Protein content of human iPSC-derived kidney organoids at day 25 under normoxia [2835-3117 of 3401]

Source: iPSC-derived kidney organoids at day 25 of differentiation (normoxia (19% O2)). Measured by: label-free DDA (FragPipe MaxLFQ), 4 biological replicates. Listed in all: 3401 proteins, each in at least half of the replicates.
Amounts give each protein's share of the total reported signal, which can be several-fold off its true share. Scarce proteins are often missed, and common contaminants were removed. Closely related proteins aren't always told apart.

| gene name | name | abundance (ppm) | found in |
| --- | --- | --- | --- |
| EDIL3 | EGF-like repeat and discoidin I-like domain-containing protein 3 | 28 | 4/4 |
| RFX1 | MHC class II regulatory factor RFX1 | 28 | 4/4 |
| RAB35 | Ras-related protein Rab-35 | 28 | 4/4 |
| COBLL1 | Cordon-bleu protein-like 1 | 28 | 3/4 |
| MRPL53 | Large ribosomal subunit protein mL53 | 28 | 4/4 |
| SUMO3 | Small ubiquitin-related modifier 3 | 28 | 4/4 |
| SEPTIN10 | Septin-10 | 28 | 4/4 |
| FAM120A | Constitutive coactivator of PPAR-gamma-like protein 1 | 28 | 4/4 |
| PPP1R21 | Protein phosphatase 1 regulatory subunit 21 | 28 | 4/4 |
| PPP1R12C | Protein phosphatase 1 regulatory subunit 12C | 27 | 3/4 |
| PITRM1 | Presequence protease, mitochondrial | 27 | 4/4 |
| ERCC2 | General transcription and DNA repair factor IIH helicase subunit XPD | 27 | 4/4 |
| PLA2G15 | Lysosomal phospholipase A and acyltransferase | 27 | 3/4 |
| TP53BP2 | Apoptosis-stimulating of p53 protein 2 | 27 | 3/4 |
| RFC5 | Replication factor C subunit 5 | 27 | 4/4 |
| PCIF1 | mRNA (2'-O-methyladenosine-N(6)-)-methyltransferase | 27 | 4/4 |
| NEDD4L | E3 ubiquitin-protein ligase NEDD4-like | 27 | 4/4 |
| SEC61A1 | Protein transport protein Sec61 subunit alpha isoform 1 | 27 | 4/4 |
| STRN | Striatin | 27 | 4/4 |
| NR2F6 | Nuclear receptor subfamily 2 group F member 6 | 27 | 4/4 |
| SLC25A4 | ADP/ATP translocase 1 | 27 | 4/4 |
| AKR1C3 | Aldo-keto reductase family 1 member C3 | 27 | 4/4 |
| SRCIN1 | SRC kinase signaling inhibitor 1 | 27 | 4/4 |
| PBXIP1 | Pre-B-cell leukemia transcription factor-interacting protein 1 | 27 | 4/4 |
| OARD1 | ADP-ribose glycohydrolase OARD1 | 27 | 4/4 |
| GALNS | N-acetylgalactosamine-6-sulfatase | 27 | 4/4 |
| IGFBP2 | Insulin-like growth factor-binding protein 2 | 27 | 4/4 |
| AGK | Acylglycerol kinase, mitochondrial | 27 | 4/4 |
| PLEKHA5 | Pleckstrin homology domain-containing family A member 5 | 27 | 4/4 |
| SLC2A1 | Solute carrier family 2, facilitated glucose transporter member 1 | 27 | 3/4 |
| PAXBP1 | PAX3- and PAX7-binding protein 1 | 27 | 4/4 |
| HIKESHI | Protein Hikeshi | 27 | 4/4 |
| RABGAP1 | Rab GTPase-activating protein 1 | 27 | 4/4 |
| RAB8B | Ras-related protein Rab-8B | 27 | 2/4 |
| NAGLU | Alpha-N-acetylglucosaminidase | 27 | 4/4 |
| MXRA5 | Matrix-remodeling-associated protein 5 | 27 | 4/4 |
| ABRAXAS2 | BRISC complex subunit Abraxas 2 | 27 | 4/4 |
| HNF1B | Hepatocyte nuclear factor 1-beta | 27 | 4/4 |
| DDX27 | Probable ATP-dependent RNA helicase DDX27 | 27 | 4/4 |
| ACOT9 | Acyl-coenzyme A thioesterase 9, mitochondrial | 27 | 3/4 |
| PC | Pyruvate carboxylase, mitochondrial | 27 | 4/4 |
| PPIL4 | Peptidyl-prolyl cis-trans isomerase-like 4 | 27 | 4/4 |
| GAK | Cyclin-G-associated kinase | 27 | 4/4 |
| ATAD3A | ATPase family AAA domain-containing protein 3A | 27 | 4/4 |
| TPBG | Trophoblast glycoprotein | 27 | 4/4 |
| VPS36 | Vacuolar protein-sorting-associated protein 36 | 27 | 4/4 |
| NUP214 | Nuclear pore complex protein Nup214 | 27 | 4/4 |
| AVEN | Cell death regulator Aven | 27 | 3/4 |
| DOCK6 | Dedicator of cytokinesis protein 6 | 26 | 3/4 |
| RTCA | RNA 3'-terminal phosphate cyclase | 26 | 4/4 |
| PARD6B | Partitioning defective 6 homolog beta | 26 | 4/4 |
| DLG3 | Disks large homolog 3 | 26 | 3/4 |
| CERT1 | Ceramide transfer protein | 26 | 4/4 |
| PDHX | Pyruvate dehydrogenase protein X component, mitochondrial | 26 | 4/4 |
| GGA3 | ADP-ribosylation factor-binding protein GGA3 | 26 | 4/4 |
| TMEM245 | Transmembrane protein 245 | 26 | 4/4 |
| RNF20 | E3 ubiquitin-protein ligase BRE1A | 26 | 4/4 |
| EHD4 | EH domain-containing protein 4 | 26 | 4/4 |
| PTPRK | Receptor-type tyrosine-protein phosphatase kappa | 26 | 4/4 |
| SEC23B | Protein transport protein Sec23B | 26 | 4/4 |
| PDGFRA | Platelet-derived growth factor receptor alpha | 26 | 4/4 |
| BCL2L13 | Bcl-2-like protein 13 | 26 | 4/4 |
| FDXR | NADPH:adrenodoxin oxidoreductase, mitochondrial | 26 | 4/4 |
| FOXP4 | Forkhead box protein P4 | 26 | 4/4 |
| COX6C | Cytochrome c oxidase subunit 6C | 26 | 3/4 |
| CWF19L1 | CWF19-like protein 1 | 26 | 3/4 |
| KIF5C | Kinesin heavy chain isoform 5C | 26 | 4/4 |
| POLD1 | DNA polymerase delta catalytic subunit | 26 | 4/4 |
| BAG5 | BAG family molecular chaperone regulator 5 | 26 | 4/4 |
| ASL | Argininosuccinate lyase | 26 | 4/4 |
| NDUFS2 | NADH dehydrogenase [ubiquinone] iron-sulfur protein 2, mitochondrial | 26 | 4/4 |
| SNAP29 | Synaptosomal-associated protein 29 | 26 | 4/4 |
| FAF1 | FAS-associated factor 1 | 26 | 4/4 |
| SERPINB1 | Leukocyte elastase inhibitor | 26 | 4/4 |
| TAF7 | Transcription initiation factor TFIID subunit 7 | 26 | 4/4 |
| PHLDB1 | Pleckstrin homology-like domain family B member 1 | 26 | 4/4 |
| CTR9 | RNA polymerase-associated protein CTR9 homolog | 26 | 4/4 |
| HAAO | 3-hydroxyanthranilate 3,4-dioxygenase | 26 | 4/4 |
| TLE5 | TLE family member 5 | 26 | 4/4 |
| NDRG3 | Protein NDRG3 | 25 | 4/4 |
| ZNF830 | Zinc finger protein 830 | 25 | 4/4 |
| SLAIN2 | SLAIN motif-containing protein 2 | 25 | 4/4 |
| COPS7A | COP9 signalosome complex subunit 7a | 25 | 4/4 |
| SEL1L | Protein sel-1 homolog 1 | 25 | 4/4 |
| MAP7D1 | MAP7 domain-containing protein 1 | 25 | 4/4 |
| PWP2 | Periodic tryptophan protein 2 homolog | 25 | 2/4 |
| MPRIP | Myosin phosphatase Rho-interacting protein | 25 | 4/4 |
| AIDA | Axin interactor, dorsalization-associated protein | 25 | 4/4 |
| RRM2 | Ribonucleoside-diphosphate reductase subunit M2 | 25 | 4/4 |
| SPON1 | Spondin-1 | 25 | 4/4 |
| TARBP2 | RISC-loading complex subunit TARBP2 | 25 | 3/4 |
| PALS2 | Protein PALS2 | 25 | 3/4 |
| CUL2 | Cullin-2 | 25 | 4/4 |
| DOHH | Deoxyhypusine hydroxylase | 25 | 4/4 |
| ANKRD17 | Ankyrin repeat domain-containing protein 17 | 25 | 4/4 |
| NCAPG | Condensin complex subunit 3 | 25 | 4/4 |
| GTF3C2 | General transcription factor 3C polypeptide 2 | 25 | 4/4 |
| ATP6V0A1 | V-type proton ATPase 116 kDa subunit a 1 | 25 | 4/4 |
| RPAP3 | RNA polymerase II-associated protein 3 | 25 | 3/4 |
| CCDC97 | Coiled-coil domain-containing protein 97 | 25 | 4/4 |
| INTS1 | Integrator complex subunit 1 | 25 | 4/4 |
| TIMM44 | Mitochondrial import inner membrane translocase subunit TIM44 | 25 | 4/4 |
| ERGIC3 | Endoplasmic reticulum-Golgi intermediate compartment protein 3 | 25 | 3/4 |
| CTDP1 | RNA polymerase II subunit A C-terminal domain phosphatase | 25 | 4/4 |
| HDAC8 | Histone deacetylase 8 | 25 | 4/4 |
| ZMYM4 | Zinc finger MYM-type protein 4 | 25 | 4/4 |
| CAMK2G | Calcium/calmodulin-dependent protein kinase type II subunit gamma | 25 | 4/4 |
| NCLN | BOS complex subunit NCLN | 25 | 4/4 |
| GATM | Glycine amidinotransferase, mitochondrial | 25 | 4/4 |
| ROBO2 | Roundabout homolog 2 | 25 | 4/4 |
| MRPS7 | Small ribosomal subunit protein uS7m | 25 | 4/4 |
| MAZ | Myc-associated zinc finger protein | 25 | 4/4 |
| TM9SF4 | Transmembrane 9 superfamily member 4 | 25 | 4/4 |
| OGFR | Opioid growth factor receptor | 24 | 4/4 |
| CUX1 | Homeobox protein cut-like 1 | 24 | 4/4 |
| SMN1 | Survival motor neuron protein | 24 | 4/4 |
| GTF2E1 | General transcription factor IIE subunit 1 | 24 | 4/4 |
| SFRP2 | Secreted frizzled-related protein 2 | 24 | 4/4 |
| INTS3 | Integrator complex subunit 3 | 24 | 4/4 |
| HERC4 | Probable E3 ubiquitin-protein ligase HERC4 | 24 | 3/4 |
| PAPOLA | Poly(A) polymerase alpha | 24 | 4/4 |
| DDX47 | Probable ATP-dependent RNA helicase DDX47 | 24 | 4/4 |
| SYF2 | Pre-mRNA-splicing factor SYF2 | 24 | 4/4 |
| MATN4 | Matrilin-4 | 24 | 4/4 |
| RAB9A | Ras-related protein Rab-9A | 24 | 4/4 |
| ZNF618 | Zinc finger protein 618 | 24 | 3/4 |
| AP1G1 | AP-1 complex subunit gamma-1 | 24 | 4/4 |
| IKBIP | Inhibitor of nuclear factor kappa-B kinase-interacting protein | 24 | 4/4 |
| DPY30 | Protein dpy-30 homolog | 24 | 4/4 |
| UBE2L6 | Ubiquitin/ISG15-conjugating enzyme E2 L6 | 24 | 4/4 |
| ATP6AP1 | V-type proton ATPase subunit S1 | 24 | 4/4 |
| SMARCD2 | SWI/SNF-related matrix-associated actin-dependent regulator of chromatin subfamily D member 2 | 24 | 3/4 |
| ELP1 | Elongator complex protein 1 | 24 | 4/4 |
| ASPSCR1 | Tether containing UBX domain for GLUT4 | 24 | 4/4 |
| HIF1AN | Hypoxia-inducible factor 1-alpha inhibitor | 24 | 4/4 |
| PUM2 | Pumilio homolog 2 | 24 | 4/4 |
| AMN | Protein amnionless | 24 | 4/4 |
| STOM | Stomatin | 24 | 4/4 |
| ENTPD5 | Nucleoside diphosphate phosphatase ENTPD5 | 24 | 3/4 |
| TRMT10C | tRNA methyltransferase 10 homolog C | 24 | 4/4 |
| ENPEP | Glutamyl aminopeptidase | 24 | 4/4 |
| ITM2B | Integral membrane protein 2B | 24 | 4/4 |
| PYGL | Glycogen phosphorylase, liver form | 24 | 4/4 |
| SORBS2 | Sorbin and SH3 domain-containing protein 2 | 24 | 2/4 |
| MPZL1 | Myelin protein zero-like protein 1 | 24 | 3/4 |
| VAMP8 | Vesicle-associated membrane protein 8 | 24 | 4/4 |
| PLEKHA1 | Pleckstrin homology domain-containing family A member 1 | 23 | 4/4 |
| MAD1L1 | Mitotic spindle assembly checkpoint protein MAD1 | 23 | 4/4 |
| PDCL3 | Phosducin-like protein 3 | 23 | 4/4 |
| CDH6 | Cadherin-6 | 23 | 4/4 |
| OSBPL8 | Oxysterol-binding protein-related protein 8 | 23 | 4/4 |
| ITSN1 | Intersectin-1 | 23 | 3/4 |
| STX8 | Syntaxin-8 | 23 | 4/4 |
| PHF10 | PHD finger protein 10 | 23 | 3/4 |
| SLC27A2 | Long-chain fatty acid transport protein 2 | 23 | 3/4 |
| MCCC2 | Methylcrotonoyl-CoA carboxylase beta chain, mitochondrial | 23 | 4/4 |
| PMM2 | Phosphomannomutase 2 | 23 | 4/4 |
| HGD | Homogentisate 1,2-dioxygenase | 23 | 4/4 |
| PRKCI | Protein kinase C iota type | 23 | 2/4 |
| LUZP1 | Leucine zipper protein 1 | 23 | 4/4 |
| HMBS | Porphobilinogen deaminase | 23 | 4/4 |
| GID8 | Glucose-induced degradation protein 8 homolog | 23 | 4/4 |
| USF1 | Upstream stimulatory factor 1 | 23 | 4/4 |
| ZNF24 | Zinc finger protein 24 | 23 | 4/4 |
| SCOC | Short coiled-coil protein | 23 | 4/4 |
| RTL8C | Retrotransposon Gag-like protein 8C | 23 | 4/4 |
| ZNF143 | Zinc finger protein 143 | 23 | 3/4 |
| KAT8 | Histone acetyltransferase KAT8 | 23 | 4/4 |
| TSC22D4 | TSC22 domain family protein 4 | 23 | 2/4 |
| DNAJC2 | DnaJ homolog subfamily C member 2 | 23 | 4/4 |
| DNAJB2 | DnaJ homolog subfamily B member 2 | 23 | 4/4 |
| SORT1 | Sortilin | 23 | 2/4 |
| CDK5 | Cyclin-dependent kinase 5 | 23 | 3/4 |
| DNAAF5 | Dynein axonemal assembly factor 5 | 23 | 4/4 |
| CYP51A1 | Lanosterol 14-alpha demethylase | 23 | 3/4 |
| CD47 | Leukocyte surface antigen CD47 | 23 | 3/4 |
| ACAD8 | Isobutyryl-CoA dehydrogenase, mitochondrial | 23 | 3/4 |
| LGALS3 | Galectin-3 | 23 | 4/4 |
| SKIC3 | Superkiller complex protein 3 | 23 | 4/4 |
| SUGP1 | SURP and G-patch domain-containing protein 1 | 23 | 4/4 |
| ROCK1 | Rho-associated protein kinase 1 | 23 | 4/4 |
| CCDC102A | Coiled-coil domain-containing protein 102A | 23 | 4/4 |
| ELP3 | Elongator complex protein 3 | 22 | 4/4 |
| NUDCD3 | NudC domain-containing protein 3 | 22 | 4/4 |
| VIRMA | Protein virilizer homolog | 22 | 4/4 |
| SMARCD3 | SWI/SNF-related matrix-associated actin-dependent regulator of chromatin subfamily D member 3 | 22 | 4/4 |
| TMX3 | Protein disulfide-isomerase TMX3 | 22 | 4/4 |
| CDC73 | Parafibromin | 22 | 4/4 |
| TNMD | Tenomodulin | 22 | 4/4 |
| ACAN | Aggrecan core protein | 22 | 4/4 |
| FOXP1 | Forkhead box protein P1 | 22 | 3/4 |
| AP2S1 | AP-2 complex subunit sigma | 22 | 2/4 |
| SP3 | Transcription factor Sp3 | 22 | 2/4 |
| ATP6V1C1 | V-type proton ATPase subunit C 1 | 22 | 4/4 |
| DNM3 | Dynamin-3 | 22 | 4/4 |
| AAMP | Angio-associated migratory cell protein | 22 | 3/4 |
| FN3K | Fructosamine-3-kinase | 22 | 4/4 |
| SNX18 | Sorting nexin-18 | 22 | 2/4 |
| BRMS1L | Breast cancer metastasis-suppressor 1-like protein | 22 | 2/4 |
| SAMHD1 | Deoxynucleoside triphosphate triphosphohydrolase SAMHD1 | 22 | 2/4 |
| AKT1 | RAC-alpha serine/threonine-protein kinase | 22 | 4/4 |
| EXOSC8 | Exosome complex component RRP43 | 22 | 4/4 |
| NIPSNAP3A | Protein NipSnap homolog 3A | 22 | 4/4 |
| FABP1 | Fatty acid-binding protein, liver | 22 | 3/4 |
| RAB11FIP1 | Rab11 family-interacting protein 1 | 22 | 4/4 |
| PIGS | GPI-anchor transamidase component PIGS | 22 | 4/4 |
| TBC1D2 | TBC1 domain family member 2A | 22 | 3/4 |
| EHMT2 | Histone-lysine N-methyltransferase EHMT2 | 22 | 4/4 |
| AAR2 | Protein AAR2 homolog | 22 | 4/4 |
| MTCH2 | Mitochondrial carrier homolog 2 | 22 | 3/4 |
| RABGEF1 | Rab5 GDP/GTP exchange factor | 22 | 2/4 |
| YKT6 | Synaptobrevin homolog YKT6 | 21 | 3/4 |
| PLS1 | Plastin-1 | 21 | 3/4 |
| CXCL12 | Stromal cell-derived factor 1 | 21 | 4/4 |
| ASMTL | Probable bifunctional dTTP/UTP pyrophosphatase/methyltransferase protein | 21 | 4/4 |
| TFIP11 | Tuftelin-interacting protein 11 | 21 | 4/4 |
| RTKN | Rhotekin | 21 | 4/4 |
| ISCU | Iron-sulfur cluster assembly enzyme ISCU | 21 | 4/4 |
| DUSP9 | Dual specificity protein phosphatase 9 | 21 | 4/4 |
| EXOSC2 | Exosome complex component RRP4 | 21 | 4/4 |
| MAGT1 | Dolichyl-diphosphooligosaccharide--protein glycosyltransferase subunit MAGT1 | 21 | 2/4 |
| PALS1 | Protein PALS1 | 21 | 4/4 |
| FUT11 | GDP-fucose protein O-fucosyltransferase 4 | 21 | 4/4 |
| ATXN2 | Ataxin-2 | 21 | 3/4 |
| RRS1 | Ribosome biogenesis regulatory protein homolog | 21 | 4/4 |
| DHCR7 | 7-dehydrocholesterol reductase | 21 | 4/4 |
| ROBO1 | Roundabout homolog 1 | 21 | 4/4 |
| SLC4A1AP | Kanadaptin | 21 | 4/4 |
| EMSY | BRCA2-interacting transcriptional repressor EMSY | 21 | 4/4 |
| NNT | NAD(P) transhydrogenase, mitochondrial | 21 | 4/4 |
| RFC1 | Replication factor C subunit 1 | 21 | 4/4 |
| HS1BP3 | HCLS1-binding protein 3 | 21 | 3/4 |
| MRPS28 | Small ribosomal subunit protein bS1m | 21 | 4/4 |
| HSPB6 | Heat shock protein beta-6 | 21 | 3/4 |
| TOMM7 | Mitochondrial import receptor subunit TOM7 homolog | 21 | 4/4 |
| DBR1 | Lariat debranching enzyme | 21 | 4/4 |
| SAMM50 | Sorting and assembly machinery component 50 homolog | 21 | 3/4 |
| PRRC2B | Protein PRRC2B | 21 | 4/4 |
| SQOR | Sulfide:quinone oxidoreductase, mitochondrial | 21 | 2/4 |
| TCF12 | Transcription factor 12 | 21 | 4/4 |
| ZNG1B | Zinc-regulated GTPase metalloprotein activator 1B | 21 | 4/4 |
| SMAD4 | Mothers against decapentaplegic homolog 4 | 21 | 4/4 |
| AFG3L2 | Mitochondrial inner membrane m-AAA protease component AFG3L2 | 21 | 4/4 |
| ARHGEF1 | Rho guanine nucleotide exchange factor 1 | 20 | 4/4 |
| SEC62 | Translocation protein SEC62 | 20 | 4/4 |
| CDK9 | Cyclin-dependent kinase 9 | 20 | 4/4 |
| NENF | Neudesin | 20 | 4/4 |
| NOC3L | Nucleolar complex protein 3 homolog | 20 | 4/4 |
| CGNL1 | Cingulin-like protein 1 | 20 | 4/4 |
| ZNF687 | Zinc finger protein 687 | 20 | 4/4 |
| NECAP1 | Adaptin ear-binding coat-associated protein 1 | 20 | 4/4 |
| RBM47 | RNA-binding protein 47 | 20 | 4/4 |
| GSTZ1 | Maleylacetoacetate isomerase | 20 | 4/4 |
| NUP133 | Nuclear pore complex protein Nup133 | 20 | 4/4 |
| FZD2 | Frizzled-2 | 20 | 3/4 |
| PCGF2 | Polycomb group RING finger protein 2 | 20 | 3/4 |
| CHMP1A | Charged multivesicular body protein 1a | 20 | 4/4 |
| GALNT2 | Polypeptide N-acetylgalactosaminyltransferase 2 | 20 | 4/4 |
| UTP14A | U3 small nucleolar RNA-associated protein 14 homolog A | 20 | 3/4 |
| NIFK | MKI67 FHA domain-interacting nucleolar phosphoprotein | 20 | 4/4 |
| PDLIM3 | PDZ and LIM domain protein 3 | 20 | 3/4 |
| SDSL | Serine dehydratase-like | 20 | 4/4 |
| FRG1 | Protein FRG1 | 20 | 2/4 |
| EPS15 | Epidermal growth factor receptor substrate 15 | 20 | 4/4 |
| TRIP10 | Cdc42-interacting protein 4 | 20 | 3/4 |
| DIDO1 | Death-inducer obliterator 1 | 20 | 4/4 |
| FAM118B | Protein FAM118B | 20 | 4/4 |
| OSTF1 | Osteoclast-stimulating factor 1 | 20 | 3/4 |
| BRD7 | Bromodomain-containing protein 7 | 20 | 3/4 |
| SLC4A4 | Electrogenic sodium bicarbonate cotransporter 1 | 20 | 4/4 |
| NBN | Nibrin | 20 | 4/4 |
| CPQ | Carboxypeptidase Q | 20 | 4/4 |
| ITGB6 | Integrin beta-6 | 19 | 4/4 |
| CPSF4 | Cleavage and polyadenylation specificity factor subunit 4 | 19 | 4/4 |
| TGM2 | Protein-glutamine gamma-glutamyltransferase 2 | 19 | 3/4 |
| RIF1 | Telomere-associated protein RIF1 | 19 | 4/4 |
| SLC25A12 | Electrogenic aspartate/glutamate antiporter SLC25A12, mitochondrial | 19 | 4/4 |
| MRI1 | Methylthioribose-1-phosphate isomerase | 19 | 4/4 |
| MRPS22 | Small ribosomal subunit protein mS22 | 19 | 4/4 |
| PALM3 | Paralemmin-3 | 19 | 4/4 |
| PRPF38B | Pre-mRNA-splicing factor 38B | 19 | 4/4 |
| EFL1 | Elongation factor-like GTPase 1 | 19 | 4/4 |
| NOL4L | Nucleolar protein 4-like | 19 | 4/4 |